**Mus musculus Mon2 (Protein MON2 homolog) [Q80TL7]**

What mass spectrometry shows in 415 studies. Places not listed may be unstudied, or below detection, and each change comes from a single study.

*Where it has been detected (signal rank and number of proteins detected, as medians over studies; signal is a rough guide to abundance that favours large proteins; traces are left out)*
- NSC-34 cells — rank 400 of 6300 (1 study)
- cortical astrocytes — rank 650 of 6500 (1 study)
- embryo head — rank 830 of 7400 (1 study)
- ML-1 cells — rank 860 of 7000 (1 study)
- N9 microglia — rank 980 of 6300 (1 study)
- forebrain — rank 1200 of 7600 (1 study)
- glomeruli — rank 1400 of 9700 (1 study)
- MIN6 cells — rank 1300 of 8300 (1 study)
- skin fibroblasts — rank 1100 of 5400 (1 study)
- lung fibroblasts — rank 1300 of 7100 (1 study)
- thalamus — rank 1500 of 8800 (1 study)
- distal colon — rank 1300 of 6000 (1 study)
- activated B cells — rank 1500 of 7800 (2 studies, 1400 to 1700)
- submandibular gland — rank 1100 of 3900 (1 study)
- proximal colon — rank 1400 of 5900 (1 study)
- spinal cord neural stem cells — rank 1300 of 5400 (1 study)
- activated CD4+ T cells — rank 1200 of 4600 (2 studies, 1100 to 1400)
- B cells — rank 1500 of 6800 (2 studies, 770 to 2300)
- preosteoclasts — rank 1400 of 5600 (1 study)
- B16-F10 cells — rank 1700 of 7400 (1 study)
- podocytes — rank 1500 of 5500 (2 studies, 1400 to 1500)
- ileum — rank 1500 of 6100 (1 study)
- sublingual gland — rank 1300 of 3900 (1 study)
- C2C12 cells — rank 1700 of 6100 (2 studies, 970 to 2500)
- cortical neurons (Mus musculus with West Nile virus) — rank 1600 of 4800 (1 study)
- nucleus accumbens — rank 1700 of 5400 (1 study)
- B16 cells — rank 1700 of 5600 (1 study)
- saliva — rank 1100 of 2200 (1 study)
- pancreas — rank 1900 of 7000 (3 studies, 600 to 2200)
- midbrain — rank 1700 of 5100 (1 study)
- somites — rank 2000 of 7500 (1 study)
- bone marrow-derived macrophages — rank 1900 of 6200 (7 studies, 1100 to 3500)
- Ba/F3 cells — rank 1700 of 5300 (2 studies, 750 to 2700)
- RAW264.7 cells (Mus musculus with Streptococcus suis) — rank 1300 of 2800 (1 study)
- cultured hippocampal neurons — rank 1600 of 4400 (1 study)
- γδT17 cells — rank 1900 of 6100 (1 study)
- lymph node T cells — rank 2000 of 7000 (1 study)
- colon epithelial cells — rank 2000 of 6800 (3 studies, 1600 to 2600)
- bEnd.3 cells — rank 1800 of 5300 (2 studies, 1500 to 2000)
- pericytes — rank 1700 of 5000 (1 study)
- cortical neurons — rank 1800 of 5500 (6 studies, 710 to 3300)
- anterior presomitic mesoderm — rank 2200 of 7500 (1 study)
- MII oocytes — rank 1800 of 5200 (2 studies, 1700 to 1900)
- spinal cord stem cell cultures — rank 1800 of 4900 (1 study)
- pancreatic islets — rank 2100 of 7200 (4 studies, 1300 to 2400)
- brain — rank 2000 of 5900 (31 studies, middle half 1500 to 2600)
- alveolar type 2 cells — rank 1600 of 3700 (1 study)
- Th2 cells — rank 2300 of 7200 (2 studies, 2000 to 2500)
- Hepa 1-6 cells — rank 2400 of 7800 (1 study)
- testis — rank 2200 of 6600 (6 studies, 520 to 3300)
- late 1-cell embryo — rank 2000 of 5200 (2 studies, 1800 to 2100)
- hypothalamus — rank 2200 of 6700 (4 studies, 1800 to 3200)
- hippocampal neurons — rank 2400 of 7300 (2 studies, 2200 to 2600)
- naive CD4+ T cells — rank 1900 of 4500 (1 study)
- spinal cord macrophages — rank 2600 of 8400 (1 study)
- MH22a cells — rank 2200 of 6300 (1 study)
- full-grown oocytes — rank 1700 of 3800 (2 studies, 1500 to 2000)
- stomach — rank 2500 of 7700 (3 studies, 1900 to 3100)
- kidney glomerulus — rank 2700 of 8800 (1 study)
- lung — rank 2300 of 6500 (12 studies, middle half 2000 to 2800)
- gastric epithelial cells — rank 1900 of 4400 (1 study)
- liver endothelial cells — rank 1800 of 4100 (1 study)
- head — rank 2200 of 5800 (1 study)
- spermatocytes — rank 2400 of 7000 (1 study)
- lung tumor — rank 2200 of 5500 (1 study)
- late 2-cell embryo — rank 2100 of 5200 (2 studies)
- forebrain excitatory neurons — rank 2000 of 4700 (1 study)
- embryo — rank 2200 of 5400 (2 studies, 2100 to 2300)
- corpus callosum — rank 2100 of 5100 (2 studies, 1700 to 2600)
- calvarial osteoblasts — rank 2100 of 4800 (1 study)
- spleen — rank 2600 of 7800 (8 studies, middle half 2300 to 3300)
- primary neurons — rank 2900 of 9200 (1 study)
- posterior presomitic mesoderm — rank 2600 of 7400 (1 study)
- Neuro-2a cells — rank 2600 of 7200 (2 studies, 2200 to 2900)
- spinal cord — rank 2200 of 5300 (2 studies, 1700 to 2700)
- mini-oocytes — rank 2300 of 6000 (1 study)
- spleen B cells — rank 2300 of 5900 (2 studies, 2300 to 2400)
- hepatocytes — rank 2600 of 7100 (2 studies, 1900 to 3200)
- prefrontal cortex — rank 2300 of 5600 (4 studies, 850 to 2300)
- cardiac outflow tract — rank 2400 of 6200 (1 study)
- NIH-3T3 cells — rank 2200 of 5300 (6 studies, 1400 to 2700)
- cerebral cortex — rank 2300 of 5600 (12 studies, middle half 1800 to 3300)
- striatum — rank 2300 of 5700 (7 studies, 720 to 2800)
- alveolar macrophages — rank 2000 of 4000 (1 study)
- sperm — rank 2100 of 4600 (2 studies, 1500 to 2700)
- fibroblasts — rank 2500 of 6400 (2 studies, 1800 to 3200)
- ovary — rank 2600 of 6900 (2 studies, 1200 to 4100)
- adipose tissue — rank 2500 of 6500 (1 study)
- cerebellum — rank 2500 of 6300 (6 studies, 1100 to 3800)
- embryonic fibroblasts — rank 2500 of 6500 (18 studies, middle half 1700 to 3000)
- cortex — rank 2300 of 5400 (2 studies, 2200 to 2400)
- colon — rank 2800 of 7500 (5 studies, 1900 to 3400)
- glomerulus — rank 2100 of 4200 (3 studies, 740 to 2700)
- lymph node fibroblastic reticular cells — rank 1700 of 2800 (1 study)
- IMG microglial cells — rank 2800 of 7700 (2 studies, 2200 to 3400)
- thoracic aorta — rank 2900 of 7900 (1 study)
- mesangial cells — rank 1900 of 3500 (1 study)
- glomerular endothelial cells — rank 2100 of 4000 (1 study)
- liver — rank 2500 of 5700 (51 studies, middle half 2100 to 3200)
- LLC cells — rank 2400 of 5500 (1 study)
- bone marrow neutrophils — rank 2200 of 4200 (1 study)
- skeletal muscle — rank 2900 of 7500 (2 studies, 2300 to 3400)
- MutuDC cells — rank 2700 of 6400 (1 study)
- bone marrow inflammatory monocytes — rank 2700 of 6700 (1 study)
- retina — rank 2500 of 5400 (6 studies, 1300 to 3300)
- hippocampus — rank 2300 of 4800 (29 studies, middle half 1600 to 2700)
- liver sinusoidal endothelial cells — rank 2700 of 6500 (1 study)
- intestinal epithelial cells — rank 2900 of 7300 (1 study)
- gastruloids — rank 2400 of 5000 (1 study)
- intestine — rank 3000 of 7800 (2 studies, 2500 to 3600)
- round spermatids — rank 2700 of 6100 (2 studies, 1900 to 3500)
- cultured microglia — rank 2900 of 7000 (1 study)
- large intestine — rank 3000 of 7300 (1 study)
- tenocytes — rank 2700 of 6200 (1 study)
- immortalized bone marrow-derived macrophages — rank 2300 of 4400 (1 study)
- activated splenocytes — rank 2500 of 5000 (1 study)
- Paneth cells — rank 2400 of 4600 (1 study)
- neocortex — rank 2500 of 5100 (1 study)
- Paneth cells (Mus musculus with Salmonella enterica) — rank 2400 of 4600 (1 study)
- dentate gyrus — rank 2500 of 4700 (1 study)
- reprogrammed hepatocytes — rank 2200 of 3800 (1 study)
- muscle stem cells — rank 3000 of 6900 (1 study)
- blood myeloid cells — rank 2800 of 6000 (1 study)
- microglia — rank 2900 of 6300 (7 studies, 2200 to 4200)
- AML cells — rank 2700 of 5600 (1 study)
- immortalized macrophages — rank 2600 of 4900 (1 study)
- thymus — rank 3300 of 7900 (2 studies, 3200 to 3300)
- subcutaneous white adipose tissue — rank 2900 of 6100 (3 studies, 2600 to 4000)
- paw skin — rank 3100 of 6900 (2 studies, 2500 to 3700)
- brainstem — rank 2600 of 5000 (2 studies, 2300 to 3000)
- gonadal adipose tissue — rank 3000 of 6400 (1 study)
- neural retina — rank 3000 of 6200 (2 studies, 2500 to 3400)
- heart — rank 2900 of 5900 (6 studies, 1600 to 4000)
- cytotoxic T cells — rank 3100 of 6600 (5 studies, 2900 to 3900)
- heart left ventricle — rank 2700 of 5000 (1 study)
- oocytes — rank 2300 of 3700 (3 studies, 2000 to 2400)
- hippocampal CA pyramidal cell layer — rank 2300 of 3800 (1 study)
- bone marrow — rank 3300 of 7600 (2 studies, 2500 to 4200)
- jejunum — rank 3300 of 7600 (2 studies, 3100 to 3600)
- E0771 cells — rank 3000 of 6000 (1 study)
- kidney — rank 2900 of 5800 (18 studies, middle half 2300 to 3200)
- embryonic cerebral cortex — rank 3000 of 6200 (2 studies, 2400 to 3700)
- embryonic stem cells — rank 3000 of 6000 (12 studies, middle half 2800 to 3300)
- KPK cells — rank 2400 of 3700 (1 study)
- astrocytes — rank 3200 of 6800 (2 studies, 2400 to 4100)
- diaphragm — rank 3100 of 6100 (1 study)
- sciatic nerve — rank 2800 of 5200 (4 studies, 2000 to 3800)
- CD4+ T cells — rank 3300 of 7100 (6 studies, 2000 to 4300)
- Hoxb8-derived neutrophils — rank 2500 of 3900 (1 study)
- natural killer cells — rank 2700 of 4600 (1 study)
- lung neutrophils — rank 2500 of 4000 (2 studies, 2500 to 2600)
- brain endothelial cells — rank 3200 of 6400 (2 studies, 3000 to 3500)
- NCU10K cells — rank 2400 of 3600 (1 study)
- cancer-associated fibroblasts — rank 3000 of 5500 (1 study)
- dentate gyrus granule cell layer — rank 2500 of 3700 (1 study)
- subcutaneous adipose tissue — rank 3800 of 8700 (1 study)
- intestinal organoids — rank 3000 of 5300 (2 studies, 2900 to 3200)
- spermatogonia — rank 3200 of 5900 (2 studies, 3100 to 3300)
- kidney tubules — rank 3300 of 6100 (2 studies, 3200 to 3300)
- dorsal root ganglion — rank 3700 of 7900 (3 studies, 2100 to 3800)
- CD8+ T cells — rank 3500 of 6800 (9 studies, middle half 3100 to 4000)
- gonadal white adipocytes — rank 3700 of 7600 (1 study)
- inhibitory forebrain neurons — rank 2600 of 3800 (1 study)
- bone marrow pro/pre-B cells — rank 2800 of 4200 (1 study)
- epididymal white adipose tissue — rank 3400 of 6200 (3 studies, 2600 to 3600)
- cortico-hippocampal neurons — rank 2700 of 4000 (1 study)
- visceral adipose tissue — rank 4000 of 8700 (1 study)
- blood progenitor cells — rank 3900 of 8300 (1 study)
- iKras PDAC cells — rank 3100 of 5100 (1 study)
- primary myoblasts — rank 3400 of 6000 (1 study)
- naive CD8+ T cells — rank 2900 of 4300 (1 study)
- quadriceps muscle — rank 3000 of 4700 (2 studies, 2300 to 3700)
- Pfa1 cells — rank 2800 of 4100 (1 study)
- colon epithelium (Mus musculus with Citrobacter rodentium) — rank 3600 of 6300 (1 study)
- right atrium — rank 3400 of 5500 (2 studies, 3300 to 3400)
- small intestine — rank 3500 of 6000 (2 studies, 3300 to 3800)
- cardiomyocytes — rank 3500 of 5800 (2 studies, 3400 to 3600)
- cortical GFP-negative cells — rank 3100 of 4700 (1 study)
- pancreatic epithelial cells — rank 3400 of 5400 (1 study)
- mast cells — rank 3800 of 6600 (1 study)
- BV-2 cells — rank 3700 of 6200 (3 studies, 3500 to 4100)
- left atrium — rank 3400 of 5300 (2 studies, 3400 to 3500)
- LM3 cells — rank 3600 of 5800 (1 study)
- Th17 cells — rank 3700 of 6000 (1 study)
- mIMCD3 cells — rank 3500 of 5500 (1 study)
- pluripotent stem cells — rank 4000 of 7000 (1 study)
- MEF cells — rank 3500 of 5100 (1 study)
- T cells — rank 4100 of 6800 (2 studies, 4000 to 4200)
- peritoneal macrophages — rank 4100 of 6800 (1 study)
- brown adipose tissue — rank 4000 of 6100 (3 studies, 2200 to 4200)
- hepatoma cells — rank 5100 of 8600 (1 study)
- pancreatic cancer cells — rank 4600 of 7100 (1 study)

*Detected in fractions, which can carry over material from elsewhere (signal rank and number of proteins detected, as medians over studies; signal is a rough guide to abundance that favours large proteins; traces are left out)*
- dermal microvascular endothelial cells, extracellular vesicles — rank 330 of 3300 (1 study)
- cerebral cortex, synaptoneurosomes — rank 960 of 8600 (1 study)
- retina, membranes — rank 730 of 4200 (1 study)
- bone marrow, cytoplasm — rank 2200 of 8000 (1 study)
- hippocampus, cytosol — rank 2300 of 7800 (1 study)
- cerebral cortex, cytosol — rank 2400 of 8200 (1 study)

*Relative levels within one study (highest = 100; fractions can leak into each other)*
- cultured microglia 100, microglia 72, BV-2 cells 44
- brain 100, lung 77, stomach 61, bone marrow 59, down to heart 26
- paw skin 100, dorsal spinal cord 55, dorsal root ganglion 54, sciatic nerve 36
- fractions of neural stem cells: cytosol 100, whole 63, nucleus 15

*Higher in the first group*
- cultured mouse cells with wild-type ZNG1; Beng50 vs untreated, wild-type cells: 2.8× (n=4)
- cultured mouse cells with mutant ZNG1 vs cultured mouse cells with wild-type ZNG1; ZNG1 mutant vs wild type, both with Beng50: 1.8× (n=4)
- neutrophils differentiated from mouse Hoxb8 cells for 4 days vs mouse Hoxb8 cell-derived progenitors, before differentiation; day 4 neutrophils vs day 0 progenitors, control cells: 1.7× (n=3)
- mini-gut organoids grown from mouse Lgr5+ intestinal stem cells in Matrigel; differentiated enterocyte-like state (Wnt inhibition with IWP-2) vs crypt-like state (Wnt stimulation with CHIR99021): 1.8× (n=3)
- mini-gut organoids grown in Matrigel from mouse Lgr5+ intestinal stem cells; differentiated (Wnt inhibition, IWP-2) vs crypt-like (Wnt stimulation, CHIR99021): 1.8× (n=3)
- mouse kidney medullary (KM) cells; ethanol vs untreated, in wild-type cells: quantified only in WT EtOH (n=3)
- decellularized and ECM-enriched liver of C57BL/6 mice; MC38 liver metastases vs intact liver: 6.3× (n=4)
- sorted blood reticulocytes of mice; Ube2h conditional knockout (Vav1-Cre) vs wild type: 1.4× (n=3)
- right ventricle of mice; Pkp2 conditional knockout vs control: 1.3× (n=5)
- small intestinal crypts of young mice; dietary restriction vs ad libitum feeding: 1.6× (n=4)
- superior mesenteric artery of 14-week-old mice; smooth muscle-specific LRP1 knockout vs wild type: quantified only in LRP1 knockout (n=4)

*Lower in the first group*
- aortic arch of 10-week-old mice (formalin-fixed, paraffin-embedded); LmnaG609G/G609G progeria (Mmp13+/+) vs wild type: 1.9× (n=5)
- blastocysts from C57BL/6J female x PWK/PhJ male mice, cultured in vitro from 8-cell embryos vs full-grown oocytes of C57BL/6J female mice; blastocyst vs full-grown oocyte: 2.3× (n=2)
- EpCAM+ colonic epithelial cells sorted from distal colon of C57BL/6 mice; wild-type C. rodentium-attached cells (6 dpi) vs uninfected: 1.4× (n=3)
- EpCAM+ colonic epithelial cells sorted from distal colon of C57BL/6 mice; CRM12 C. rodentium-attached cells (6 dpi) vs uninfected: 1.5× (n=3)
- cultured primary mouse mast cells; IL-4 vs untreated: 1.6× (n=4)
- cultured primary mouse mast cells; IgE and IL-4 vs untreated: 2.1× (n=4)
- oocyte-like cells (mini-oocytes) induced in culture from mouse embryonic stem cells vs fully grown oocytes collected from ovaries of mice; 4F mini-oocytes (day 21) vs in vivo fully grown oocytes: 1.9× (n=3)
- oocyte-like cells (mini-oocytes) induced in culture from mouse embryonic stem cells vs fully grown oocytes collected from ovaries of mice; 8F mini-oocytes (day 21) vs in vivo fully grown oocytes: 1.8× (n=3)

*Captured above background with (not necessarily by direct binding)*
- immunoprecipitates from adult mouse brain lysates; anti-Gαo immunoprecipitate (GDP-treated lysate) vs control IgG immunoprecipitate: 21× (n=3)
- streptavidin pull-downs from somatosensory cortex of Tlx3-Cre mice (layer 5 IT neurons); PSD-targeted TurboID vs no TurboID: 3.5× (n=2)
- streptavidin pull-downs from somatosensory cortex of Sim1-Cre mice (layer 5 PT neurons); PSD-targeted TurboID vs no TurboID: 3.6× (n=2)

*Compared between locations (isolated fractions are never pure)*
- extracellular vesicles from mouse 4T1 breast cancer cells; MoVes vs large EVs: 2.9× lower (n=3)
- Mus musculus; GFP-positive interneurons vs GFP-negative cells, both sham: 5.9× higher (n=6)
- Mus musculus; kidney vs brain: 1.5× lower (n=2)
- mouse neural stem cells; nucleus vs whole cell input: 4.2× lower (n=4)
- mouse neural stem cells; nucleus vs cytosol: 6.7× lower (n=4)
- Mus musculus; podocytes vs endothelial cells: 1.6× higher (n=5)
- heart tissue of mice; right atrium vs right ventricle: 3.3× higher (n=3)

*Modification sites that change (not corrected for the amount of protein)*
- S1212 phosphorylation (UID14664): mouse IB10 embryonic stem cells; 1 Gy X-rays vs unirradiated, 5 min after irradiation: 2× lower (n=6)
- S1213 phosphorylation (Q80TL7): mouse Ba/F3 pro-B cells expressing JAK2; JAK2 V617F vs wild-type JAK2, both untreated: 1.8× lower (n=4)
- S1213 phosphorylation (Q80TL7): mouse Ba/F3 pro-B cells expressing JAK2; ruxolitinib and EPO vs EPO alone, wild-type JAK2: 3.3× lower (n=4)
- S204 phosphorylation (Q80TL7): mouse Ba/F3 pro-B cells expressing JAK2; EPO vs untreated, wild-type JAK2: 4.9× higher (n=4)
- S534 phosphorylation (Q80TL7): mouse 3T3-L1 adipocytes differentiated in culture; chronic insulin vs untreated, both insulin-stimulated: 1.5× lower (n=4)
- S534 phosphorylation (Q80TL7): mouse 3T3-L1 adipocytes differentiated in culture; dexamethasone vs untreated, both insulin-stimulated: 1.5× lower (n=4)
- S534 phosphorylation (Q80TL7): mouse 3T3-L1 adipocytes differentiated in culture; dexamethasone vs untreated, both unstimulated: 1.6× lower (n=4)